**Glycine max LOC100776220, RRM domain-containing protein**

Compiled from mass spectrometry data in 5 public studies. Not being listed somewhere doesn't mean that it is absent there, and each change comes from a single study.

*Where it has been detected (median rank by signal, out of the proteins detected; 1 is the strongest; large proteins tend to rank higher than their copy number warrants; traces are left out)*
- leaf [rank 1500 of 7200 (1 study)]
- alternative protein food [rank 1700 of 4300 (1 study)]
- radicle [rank 1400 of 3100 (1 study)]
- root [rank 2100 of 5500 (1 study)]
- seed [rank 1800 of 3500 (1 study)]